**Proteins in formalin-fixed paraffin-embedded tumour tissue from human stage II colorectal cancer [1-172 of 344]**

Archived, formalin-fixed and paraffin-embedded tumour samples from patients with stage II colorectal cancer were extracted and profiled by isobaric-tag mass spectrometry. The patients were treated by surgery, and some later had a recurrence. Here the tumours of patients with and without recurrence are considered together to show what the tumour tissue contains. Formalin fixation crosslinks proteins, so recovery from such archival blocks can differ from that of fresh tissue.

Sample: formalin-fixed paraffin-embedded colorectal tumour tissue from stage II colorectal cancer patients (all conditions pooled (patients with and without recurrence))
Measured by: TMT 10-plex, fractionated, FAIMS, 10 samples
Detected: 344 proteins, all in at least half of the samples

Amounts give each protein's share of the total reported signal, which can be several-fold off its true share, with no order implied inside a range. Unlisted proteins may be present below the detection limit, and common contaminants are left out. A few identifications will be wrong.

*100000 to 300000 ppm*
H2AX/H2AC1 (Histone H2AX) [P16104].

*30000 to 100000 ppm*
H2BC4/H2BC12L/H2BC12/… (Histone H2B type 1-C/E/F/G/I) [P62807]; H4C1 (Histone H4) [P62805]; HMGN2 (Non-histone chromosomal protein HMG-17) [P05204].

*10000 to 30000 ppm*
ACTB/ACTG1 (Actin, cytoplasmic 1) [P60709]; ALB (Albumin) [P02768]; GAPDH (Glyceraldehyde-3-phosphate dehydrogenase) [P04406]; H1-4 (Histone H1.4) [P10412]; H3-3A/H3-4/H3C1 (Histone H3.3) [P84243]; RPS19 (Small ribosomal subunit protein eS19) [P39019]; S100A6 (Protein S100-A6) [P06703]; TMSB4X (Thymosin beta-4) [P62328].

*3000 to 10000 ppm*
ALDOA (Fructose-bisphosphate aldolase A) [P04075]; ANXA5 (Annexin A5) [P08758]; APOA1 (Apolipoprotein A-I) [P02647]; CEACAM5 (Cell adhesion molecule CEACAM5) [P06731]; COL1A1 (Collagen alpha-1(I) chain) [P02452]; COL1A2 (Collagen alpha-2(I) chain) [P08123]; COX6C (Cytochrome c oxidase subunit 6C) [P09669]; CTSG (Cathepsin G) [P08311]; EEF1A1/EEF1A1P5/EEF1A2 (Elongation factor 1-alpha 1) [P68104].
ENO1 (Alpha-enolase) [P06733]; FGA (Fibrinogen alpha chain) [P02671]; FKBP3 (Peptidyl-prolyl cis-trans isomerase FKBP3) [Q00688]; H1-3 (Histone H1.3) [P16402]; H1-5 (Histone H1.5) [P16401]; H2AC14/H2AC12/H2AC18/… (Histone H2A type 1-J) [Q99878]; H2BC21/H2BC11/H2BC3/… (Histone H2B type 2-E) [Q16778]; HBB (Hemoglobin subunit beta) [P68871]; HMGB1/HMGB1P1 (High mobility group protein B1) [P09429].
HMGB2 (High mobility group protein B2) [P26583]; HMGN1 (Non-histone chromosomal protein HMG-14) [P05114]; HMGN3 (High mobility group nucleosome-binding domain-containing protein 3) [Q15651]; HMGN4 (High mobility group nucleosome-binding domain-containing protein 4) [O00479]; HNRNPA2B1 (Heterogeneous nuclear ribonucleoproteins A2/B1) [P22626]; HNRNPK (Heterogeneous nuclear ribonucleoprotein K) [P61978]; HP/HPR (Haptoglobin) [P00738]; HSP90AB1 (Heat shock protein HSP 90-beta) [P08238]; HSPA1A/HSPA1B (Heat shock 70 kDa protein 1A) [P0DMV8].
HSPA5 (Endoplasmic reticulum chaperone BiP) [P11021]; HSPA8 (Heat shock cognate 71 kDa protein) [P11142]; HSPE1 (10 kDa heat shock protein, mitochondrial) [P61604]; KRT8 (Keratin, type II cytoskeletal 8) [P05787]; LGALS1 (Galectin-1) [P09382]; MARCKS (Myristoylated alanine-rich C-kinase substrate) [P29966]; MYL6 (Myosin light polypeptide 6) [P60660]; NCL (Nucleolin) [P19338]; NPM1 (Nucleophosmin) [P06748].
PPIA/PPIAL4F/PPIAL4C/… (Peptidyl-prolyl cis-trans isomerase A) [P62937]; PRDX2 (Peroxiredoxin-2) [P32119]; RPL11 (Large ribosomal subunit protein uL5) [P62913]; RPL12 (Large ribosomal subunit protein uL11) [P30050]; RPL13 (Large ribosomal subunit protein eL13) [P26373]; RPL17 (Large ribosomal subunit protein uL22) [P18621]; RPL23A (Large ribosomal subunit protein uL23) [P62750]; RPL24 (Large ribosomal subunit protein eL24) [P83731]; RPL31 (Large ribosomal subunit protein eL31) [P62899].
RPL34 (Large ribosomal subunit protein eL34) [P49207]; RPL37 (Large ribosomal subunit protein eL37) [P61927]; RPL38 (Large ribosomal subunit protein eL38) [P63173]; RPL7 (Large ribosomal subunit protein uL30) [P18124]; RPL8 (Large ribosomal subunit protein uL2) [P62917]; RPS10 (Small ribosomal subunit protein eS10) [P46783]; RPS11 (Small ribosomal subunit protein uS17) [P62280]; RPS18 (Small ribosomal subunit protein uS13) [P62269]; RPS20 (Small ribosomal subunit protein uS10) [P60866].
RPS5 (Small ribosomal subunit protein uS7) [P46782]; S100A9 (Protein S100-A9) [P06702]; SOD1 (Superoxide dismutase [Cu-Zn]) [P00441]; SRP14 (Signal recognition particle 14 kDa protein) [P37108]; TAGLN (Transgelin) [Q01995]; UBA52/RPS27A/UBB/… (Ubiquitin-ribosomal protein eL40 fusion protein) [P62987]; YWHAZ (14-3-3 protein zeta/delta) [P63104].

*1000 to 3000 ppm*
A2M (Alpha-2-macroglobulin) [P01023]; ACTG2/ACTC1/ACTA2/… (Actin, gamma-enteric smooth muscle) [P63267]; AHNAK (Neuroblast differentiation-associated protein AHNAK) [Q09666]; ANXA1 (Annexin A1) [P04083]; ANXA2/ANXA2P2 (Annexin A2) [P07355]; BASP1 (Brain acid soluble protein 1) [P80723]; BCAP31 (B-cell receptor-associated protein 31) [P51572]; BTF3L4/BTF3 (Transcription factor BTF3 homolog 4) [Q96K17]; CALD1 (Caldesmon) [Q05682]; CAV1/CAV3 (Caveolin-1) [Q03135]; CD44 (CD44 antigen) [P16070]; CFL1 (Cofilin-1) [P23528]; CKAP4/RUNDC3B (Cytoskeleton-associated protein 4) [Q07065]; COL6A2 (Collagen alpha-2(VI) chain) [P12110]; COL6A3 (Collagen alpha-3(VI) chain) [P12111].
CPA3 (Mast cell carboxypeptidase A) [P15088]; CYCS (Cytochrome c) [P99999]; EDF1 (Endothelial differentiation-related factor 1) [O60869]; EPCAM (Epithelial cell adhesion molecule) [P16422]; EPX (Eosinophil peroxidase) [P11678]; FLNA (Filamin-A) [P21333]; FN1 (Fibronectin) [P02751]; GANAB (Neutral alpha-glucosidase AB) [Q14697]; H1-0 (Histone H1.0) [P07305]; H1-10 (Histone H1.10) [Q92522]; H2AZ2/H2AZ1 (Histone H2A.V) [Q71UI9]; HDGF (Hepatoma-derived growth factor) [P51858]; HMGA1 (High mobility group protein HMG-I/HMG-Y) [P17096]; HMGB3 (High mobility group protein B3) [O15347]; HNRNPAB (Heterogeneous nuclear ribonucleoprotein A/B) [Q99729].
HSPA4/HSPH1 (Heat shock 70 kDa protein 4) [P34932]; HSPD1 (60 kDa heat shock protein, mitochondrial) [P10809]; IGHA1/IGHA2 (Immunoglobulin heavy constant alpha 1) [P01876]; IGHG1/IGHG3 (Immunoglobulin heavy constant gamma 1) [P01857]; IGKC (Immunoglobulin kappa constant) [P01834]; LAMP1 (Lysosome-associated membrane glycoprotein 1) [P11279]; LDHA (L-lactate dehydrogenase A chain) [P00338]; LUM (Lumican) [P51884]; MAP4 (Microtubule-associated protein 4) [P27816]; MARCKSL1 (MARCKS-related protein) [P49006]; MICOS13 (MICOS complex subunit MIC13) [Q5XKP0]; MRRF (Ribosome-recycling factor, mitochondrial) [Q96E11]; MSN (Moesin) [P26038]; MYH9 (Myosin-9) [P35579]; MYL12A/MYL12B/MYL9 (Myosin regulatory light chain 12A) [P19105].
P4HB (Protein disulfide-isomerase) [P07237]; PDIA3 (Protein disulfide-isomerase A3) [P30101]; PFN1 (Profilin-1) [P07737]; PGAM1/PGAM2 (Phosphoglycerate mutase 1) [P18669]; PIGR (Polymeric immunoglobulin receptor) [P01833]; PKM (Pyruvate kinase PKM) [P14618]; PRDX5 (Peroxiredoxin-5, mitochondrial) [P30044]; PRRC1 (Protein PRRC1) [Q96M27]; PSMA1 (Proteasome subunit alpha type-1) [P25786]; PTMS (Parathymosin) [P20962]; RBMX/RBMXL1/RBMXL2 (RNA-binding motif protein, X chromosome) [P38159]; RHOA/RHOC (Transforming protein RhoA) [P61586]; RPL23 (Large ribosomal subunit protein uL14) [P62829]; RPL28 (Large ribosomal subunit protein eL28) [P46779]; RPL29 (Large ribosomal subunit protein eL29) [P47914].
RPL35A (Large ribosomal subunit protein eL33) [P18077]; RPL4 (Large ribosomal subunit protein uL4) [P36578]; RPS14 (Small ribosomal subunit protein uS11) [P62263]; RPS16 (Small ribosomal subunit protein uS9) [P62249]; RPS17 (Small ribosomal subunit protein eS17) [P08708]; RPS23 (Small ribosomal subunit protein uS12) [P62266]; RPS25 (Small ribosomal subunit protein eS25) [P62851]; RPS28 (Small ribosomal subunit protein eS28) [P62857]; RPS4X (Small ribosomal subunit protein eS4, X isoform) [P62701]; RPS6 (Small ribosomal subunit protein eS6) [P62753]; RPS7 (Small ribosomal subunit protein eS7) [P62081]; RPS9 (Small ribosomal subunit protein uS4) [P46781]; RRBP1 (Ribosome-binding protein 1) [Q9P2E9]; S100A11 (Protein S100-A11) [P31949]; S100A13 (Protein S100-A13) [Q99584].
S100A8 (Protein S100-A8) [P05109]; SERF2 (Small EDRK-rich factor 2) [P84101]; SERPINA1 (Alpha-1-antitrypsin) [P01009]; SNRPB2 (U2 small nuclear ribonucleoprotein B'') [P08579]; SRSF1 (Serine/arginine-rich splicing factor 1) [Q07955]; SSB (Lupus La protein) [P05455]; SSR1 (Translocon-associated protein subunit alpha) [P43307]; SUB1 (Activated RNA polymerase II transcriptional coactivator p15) [P53999]; SYNCRIP/HNRNPR (Heterogeneous nuclear ribonucleoprotein Q) [O60506]; TAGLN2 (Transgelin-2) [P37802]; TF (Serotransferrin) [P02787]; THY1 (Thy-1 membrane glycoprotein) [P04216]; TMEM109 (Voltage-gated monoatomic cation channel TMEM109) [Q9BVC6]; TMSB10 (Thymosin beta-10) [P63313]; TPI1 (Triosephosphate isomerase) [P60174].
TPM1 (Tropomyosin alpha-1 chain) [P09493]; TPM2/TPM4 (Tropomyosin beta chain) [P07951]; TPT1/TPT1P8 (Translationally-controlled tumor protein) [P13693]; TUBA1B/TUBA4A (Tubulin alpha-1B chain) [P68363]; TUBB4B/TUBB4A/TUBB8 (Tubulin beta-4B chain) [P68371]; TXN (Thioredoxin) [P10599]; VCL (Vinculin) [P18206]; VDAC1 (Non-selective voltage-gated ion channel VDAC1) [P21796]; VIM (Vimentin) [P08670].

Histones and high-mobility-group chromatin proteins lead the list, as is common when proteins are recovered from formalin-fixed tissue. The epithelial tumour markers CEACAM5 and keratin 8 appear alongside stromal collagen and galectin-1. Albumin, haemoglobin, haptoglobin and apolipoprotein A-I come from blood retained in the resected tissue, and the list covers only a few hundred proteins, so it reflects the most abundant ones.